Daphnia magna EOG090X0E0P, EOG090X0E0P

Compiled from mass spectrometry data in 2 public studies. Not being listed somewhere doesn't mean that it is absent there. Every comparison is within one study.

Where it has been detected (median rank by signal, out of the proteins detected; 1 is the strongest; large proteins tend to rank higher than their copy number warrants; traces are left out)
- gut [rank 1000 of 5000 (1 study)]
- whole body [rank 1400 of 4400 (1 study)]
- whole organism [rank 1000 of 2300 (1 study)]